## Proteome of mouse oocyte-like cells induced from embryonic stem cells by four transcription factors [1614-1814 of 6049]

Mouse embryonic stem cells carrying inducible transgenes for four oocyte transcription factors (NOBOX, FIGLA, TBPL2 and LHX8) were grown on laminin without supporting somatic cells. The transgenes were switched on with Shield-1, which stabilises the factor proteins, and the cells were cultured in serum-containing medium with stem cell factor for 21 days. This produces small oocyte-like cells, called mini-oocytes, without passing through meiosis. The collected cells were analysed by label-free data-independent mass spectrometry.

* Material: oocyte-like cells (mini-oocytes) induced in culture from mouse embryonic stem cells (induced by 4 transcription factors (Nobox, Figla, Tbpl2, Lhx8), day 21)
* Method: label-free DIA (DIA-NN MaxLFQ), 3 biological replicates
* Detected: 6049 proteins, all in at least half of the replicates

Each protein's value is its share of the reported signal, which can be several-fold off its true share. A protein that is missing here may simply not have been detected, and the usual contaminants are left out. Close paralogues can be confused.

Gene	Protein id	Protein name	Share (ppm)
Ssu72	Q9CY97	RNA polymerase II subunit A C-terminal domain phosphatase SSU72	69
Kif5b	Q61768	Kinesin-1 heavy chain	69
Rnh1	Q91VI7	Ribonuclease inhibitor	68
Npm1	Q61937	Nucleophosmin	68
Slc25a22	Q9D6M3	Mitochondrial glutamate carrier 1	68
Stam	P70297	Signal transducing adapter molecule 1	68
Eef2k	O08796	Eukaryotic elongation factor 2 kinase	68
Galnt12	Q8BGT9	Polypeptide N-acetylgalactosaminyltransferase 12	68
Rpl36a	P83882	Large ribosomal subunit protein eL42	68
Fyco1	Q8VDC1	FYVE and coiled-coil domain-containing protein 1	68
Rabgef1	Q9JM13	Rab5 GDP/GTP exchange factor	68
Echdc1	Q9D9V3	Ethylmalonyl-CoA decarboxylase	68
Ppt1	O88531	Palmitoyl-protein thioesterase 1	68
Anapc1	P53995	Anaphase-promoting complex subunit 1	68
Paics	Q9DCL9	Bifunctional phosphoribosylaminoimidazole carboxylase/phosphoribosylaminoimidazole succinocarboxamide synthetase	67
Hnrnpf	Q9Z2X1	Heterogeneous nuclear ribonucleoprotein F	67
Bcat2	O35855	Branched-chain-amino-acid aminotransferase, mitochondrial	67
Man2a1	P27046	Alpha-mannosidase 2	67
Sh3glb2	Q8R3V5	Endophilin-B2	67
Ankrd27	Q3UMR0	Ankyrin repeat domain-containing protein 27	67
Mrps21	P58059	Small ribosomal subunit protein bS21m	67
Bltp1	A2AAE1	Bridge-like lipid transfer protein family member 1	67
Thumpd3	P97770	tRNA (guanine(6)-N(2))-methyltransferase THUMP3	67
Polr2g	P62488	DNA-directed RNA polymerase II subunit RPB7	67
Xxylt1	Q3U4G3	Xyloside xylosyltransferase 1	67
Mybbp1a	Q7TPV4	Myb-binding protein 1A	67
Rabggta	Q9JHK4	Geranylgeranyl transferase type-2 subunit alpha	67
Rsu1	Q01730	Ras suppressor protein 1	67
Fryl	F8VQ05	FRY like transcription coactivator	66
Tmem43	Q9DBS1	Transmembrane protein 43	66
Rrm2b	Q6PEE3	Ribonucleoside-diphosphate reductase subunit M2 B	66
Ap3b1	Q9Z1T1	AP-3 complex subunit beta-1	66
Lsm4	Q9QXA5	U6 snRNA-associated Sm-like protein LSm4	66
Miga2	Q8BK03	Mitoguardin 2	66
Mfn1	Q811U4	Mitofusin-1	66
Bsg	P18572	Basigin	66
Rasa1	E9PYG6	Ras GTPase-activating protein 1	66
Mindy3	Q9CV28	Ubiquitin carboxyl-terminal hydrolase MINDY-3	66
Rps16	P14131	Small ribosomal subunit protein uS9	66
Gapvd1	Q6PAR5	GTPase-activating protein and VPS9 domain-containing protein 1	66
Isoc1	Q91V64	Isochorismatase domain-containing protein 1	66
Smg7	Q5RJH6	Nonsense-mediated mRNA decay factor SMG7	65
Skic2	Q6NZR5	Superkiller complex protein 2	65
Nxf1	Q99JX7	Nuclear RNA export factor 1	65
Cdk1	P11440	Cyclin-dependent kinase 1	65
Arhgef16	Q3U5C8	Rho guanine nucleotide exchange factor 16	65
Ctnna2	Q61301	Catenin alpha-2	65
U2surp	Q6NV83	U2 snRNP-associated SURP motif-containing protein	64
Cdh1	P09803	Cadherin-1	64
Pfdn6	Q03958	Prefoldin subunit 6	64
Lamtor5	G3UW70	Ragulator complex protein LAMTOR5	64
Diaph3	Q9Z207	Protein diaphanous homolog 3	64
Hid1	Q8R1F6	Protein HID1	64
Rbm42	Q91V81	RNA-binding protein 42	64
Rtn4	Q99P72	Reticulon-4	64
Stx17	Q9D0I4	Syntaxin-17	64
Rfc1	P35601	Replication factor C subunit 1	64
Exosc5	Q9CRA8	Exosome complex component RRP46	64
Yif1b	A0A140LHN0	Protein YIF1	64
Tpmt	O55060	Thiopurine S-methyltransferase	64
Rnmt	Q9D0L8	mRNA cap guanine-N(7) methyltransferase	64
Mrps22	Q9CXW2	Small ribosomal subunit protein mS22	64
Smc2	Q8CG48	Structural maintenance of chromosomes protein 2	63
Vta1	Q9CR26	Vacuolar protein sorting-associated protein VTA1 homolog	63
Cbx1	P83917	Chromobox protein homolog 1	63
Hat1	Q8BY71	Histone acetyltransferase type B catalytic subunit	63
Ubap2	Q91VX2	Ubiquitin-associated protein 2	63
Saal1	Q9D2C2	Protein SAAL1	63
Paf1	Q8K2T8	RNA polymerase II-associated factor 1 homolog	63
Spg7	Q3ULF4	Mitochondrial inner membrane m-AAA protease component paraplegin	63
Ppic	P30412	Peptidyl-prolyl cis-trans isomerase C	63
Adprh	P54923	ADP-ribosylhydrolase ARH1	63
Tdrd7	Q8K1H1	Tudor domain-containing protein 7	63
Timm8a2	Q4FZG7	Putative mitochondrial import inner membrane translocase subunit Tim8 A-B	63
Lztfl1	Q9JHQ5	Leucine zipper transcription factor-like protein 1	63
Itm2b	O89051	Integral membrane protein 2B	63
Dohh	Q99LN9	Deoxyhypusine hydroxylase	63
Dpysl3	E9PWE8	Dihydropyrimidinase-like 3	62
Gns	Q8BFR4	N-acetylglucosamine-6-sulfatase	62
Csnk2a2	O54833	Casein kinase II subunit alpha'	62
Cog6	Q8R3I3	Conserved oligomeric Golgi complex subunit 6	62
Rbmx2	Q8R0F5	RNA-binding motif protein, X-linked 2	62
Prps1	Q9D7G0	Ribose-phosphate pyrophosphokinase 1	62
Mrpl49	Q9CQ40	Large ribosomal subunit protein mL49	62
Eif6	O55135	Eukaryotic translation initiation factor 6	62
Ilvbl	Q8BU33	2-hydroxyacyl-CoA lyase 2	62
Ptgr2	Q8VDQ1	Prostaglandin reductase 2	62
Serpine2	Q07235	Glia-derived nexin	62
Ppp4c	P97470	Serine/threonine-protein phosphatase 4 catalytic subunit	62
Ehd1	Q9WVK4	EH domain-containing protein 1	62
Sec24b	Q80ZX0	SEC24 homolog B, COPII coat complex component	62
Ckap2	Q3V1H1	Cytoskeleton-associated protein 2	62
Ldhd	Q7TNG8	Probable D-lactate dehydrogenase, mitochondrial	62
Rpap2	Q8VC34	Putative RNA polymerase II subunit B1 CTD phosphatase Rpap2	61
Syne1	Q6ZWR6	Nesprin-1	61
Septin11	Q8C1B7	Septin-11	61
Pmf1	Q9CPV5	Polyamine-modulated factor 1	61
Fnta	Q61239	Protein farnesyltransferase/geranylgeranyltransferase type-1 subunit alpha	61
Prkcsh	O08795	Glucosidase 2 subunit beta	61
Acyp1	P56376	Acylphosphatase-1	61
Slc25a20	Q9Z2Z6	Mitochondrial carnitine/acylcarnitine carrier protein	61
Arf2	Q8BSL7	ADP-ribosylation factor 2	61
Dync1li2	Q6PDL0	Cytoplasmic dynein 1 light intermediate chain 2	61
Itfg1	Q99KW9	T-cell immunomodulatory protein	61
Sec11a	Q9R0P6	Signal peptidase complex catalytic subunit SEC11A	61
Inpp5k	Q8C5L6	Inositol polyphosphate 5-phosphatase K	60
Umps	P13439	Uridine 5'-monophosphate synthase	60
Rab9a	Q9R0M6	Ras-related protein Rab-9A	60
Alg5	Q9DB25	Dolichyl-phosphate beta-glucosyltransferase	60
Nf1	Q04690	Neurofibromin	60
Atg7	A0A0A0MQN4	Ubiquitin-like modifier-activating enzyme ATG7	60
Fermt2	Q8CIB5	Fermitin family homolog 2	60
Ap2a2	P17427	AP-2 complex subunit alpha-2	60
Eif4g3	A0A0N4SVL0	Eukaryotic translation initiation factor 4 gamma, 3	60
Arvcf	P98203	Splicing regulator ARVCF	60
Lnpk	Q7TQ95	Endoplasmic reticulum junction formation protein lunapark	60
Prmt5	Q8CIG8	Protein arginine N-methyltransferase 5	60
Twf1	Q91YR1	Twinfilin-1	60
Clcn5	Q9WVD4	H(+)/Cl(-) exchange transporter 5	60
Sec62	Q8BU14	Translocation protein SEC62	60
Tubgcp2	Q921G8	Gamma-tubulin complex component 2	59
G3bp1	P97855	Ras GTPase-activating protein-binding protein 1	59
Wdr76	A6PWY4	WD repeat-containing protein 76	59
Eif2b3	B1AUN2	Translation initiation factor eIF2B subunit gamma	59
Upp1	P52624	Uridine phosphorylase 1	59
Slc7a5	Q9Z127	Large neutral amino acids transporter small subunit 1	59
Tacc2	E9Q8T1	Transforming, acidic coiled-coil containing protein 2	59
Toe1	Q9D2E2	Target of EGR1 protein 1	59
Pgm3	Q9CYR6	Phosphoacetylglucosamine mutase	59
Gga2	Q6P5E6	ADP-ribosylation factor-binding protein GGA2	59
Prkar1a	Q9DBC7	cAMP-dependent protein kinase type I-alpha regulatory subunit	59
Vwa8	Q8CC88	von Willebrand factor A domain-containing protein 8	59
Ap1g1	P22892	AP-1 complex subunit gamma-1	59
Mink1	Q9JM52	Misshapen-like kinase 1	59
Rpl28	P41105	Large ribosomal subunit protein eL28	59
Nhlrc2	Q8BZW8	NHL repeat-containing protein 2	59
Polr2e	Q80UW8	DNA-directed RNA polymerases I, II, and III subunit RPABC1	59
Zw10	O54692	Centromere/kinetochore protein zw10 homolog	59
Golga3	A0A0R4J1H6	Golgin A3	58
Maoa	Q64133	Amine oxidase [flavin-containing] A	58
Grcc10	O35127	Protein C10	58
Cit	P49025	Citron Rho-interacting kinase	58
Gpt2	Q8BGT5	Alanine aminotransferase 2	58
Spr	Q64105	Sepiapterin reductase	58
Psmf1	Q8BHL8	Proteasome inhibitor PI31 subunit	58
Srsf11	E9Q6E5	Serine and arginine-rich splicing factor 11	58
Wbp11	Q923D5	WW domain-binding protein 11	58
Nup133	Q8R0G9	Nuclear pore complex protein Nup133	58
Tsnax	Q9QZE7	Translin-associated protein X	58
Pfdn1	Q9CWM4	Prefoldin subunit 1	58
Arrdc1	Q99KN1	Arrestin domain-containing protein 1	58
Appl1	Q8K3H0	DCC-interacting protein 13-alpha	57
Plxnb2	B2RXS4	Plexin-B2	57
Slc11a2	P49282	Natural resistance-associated macrophage protein 2	57
Ctnnd1	P30999	Catenin delta-1	57
Eif4a3	Q91VC3	Eukaryotic initiation factor 4A-III	57
Exosc10	P56960	Exosome complex component 10	57
Dsn1	Q9CYC5	Kinetochore-associated protein DSN1 homolog	57
Sgf29	Q9DA08	SAGA-associated factor 29	57
Haus4	Q8BFT2	HAUS augmin-like complex subunit 4	57
Tm9sf1	D3YWH4	Transmembrane 9 superfamily member	57
Clip1	Q922J3	CAP-Gly domain-containing linker protein 1	57
Tspan6	O70401	Tetraspanin-6	57
Sf3b4	Q8QZY9	Splicing factor 3B subunit 4	57
Rif1	Q6PR54	Telomere-associated protein RIF1	57
Atg5	Q99J83	Autophagy protein 5	57
Gcnt4	E9Q649	Beta-1,3-galactosyl-O-glycosyl-glycoprotein beta-1,6-N-acetylglucosaminyltransferase 4	57
Apmap	Q9D7N9	Adipocyte plasma membrane-associated protein	57
Irf3	P70671	Interferon regulatory factor 3	57
Mta1	E9PX23	Metastasis associated 1	57
Snx17	Q8BVL3	Sorting nexin-17	57
Wasf2	Q8BH43	Actin-binding protein WASF2	57
Trmt10c	Q3UFY8	tRNA methyltransferase 10 homolog C	57
Mrtfa	A0A5F8MQ33	Myocardin related transcription factor A	56
Usp48	Q3V0C5	Ubiquitin carboxyl-terminal hydrolase 48	56
Eci1	P42125	Enoyl-CoA delta isomerase 1, mitochondrial	56
Slc12a7	Q9WVL3	Solute carrier family 12 member 7	56
Smc4	Q8CG47	Structural maintenance of chromosomes protein 4	56
Chmp7	Q8R1T1	Charged multivesicular body protein 7	56
Telo2	Q9DC40	Telomere length regulation protein TEL2 homolog	56
Pdk1	Q8BFP9	[Pyruvate dehydrogenase (acetyl-transferring)] kinase isozyme 1, mitochondrial	56
Epcam	Q99JW5	Epithelial cell adhesion molecule	56
Exosc7	Q9D0M0	Exosome complex exonuclease RRP42	56
Ap2m1	P84091	AP-2 complex subunit mu	56
Ero1b	A0A1Y7VJM4	Endoplasmic reticulum oxidoreductase 1 beta	56
Papola	Q61183	Poly(A) polymerase alpha	56
Psmb4	P99026	Proteasome subunit beta type-4	56
Birc6	O88738	Dual E2 ubiquitin-conjugating enzyme/E3 ubiquitin-protein ligase BIRC6	56
Gstp2	P46425	Glutathione S-transferase P 2	55
Tom1l2	Q5SRX1	TOM1-like protein 2	55
Tbcc	Q8VCN9	Tubulin-specific chaperone C	55
Pcnp	Q6P8I4	PEST proteolytic signal-containing nuclear protein	55
Qki	Q9QYS9	KH domain-containing RNA-binding protein QKI	55
Ndufa10	Q99LC3	NADH dehydrogenase [ubiquinone] 1 alpha subcomplex subunit 10, mitochondrial	55
Mob4	E0CYJ0	MOB-like protein phocein	55
Samm50	Q8BGH2	Sorting and assembly machinery component 50 homolog	55
Ranbp2	Q9ERU9	E3 SUMO-protein ligase RanBP2	55
Dym	Q8CHY3	Dymeclin	55
Dcaf11	Q91VU6	DDB1- and CUL4-associated factor 11	55
Map7d1	A2AJI0	MAP7 domain-containing protein 1	55
Snrpd2	P62317	Small nuclear ribonucleoprotein Sm D2	55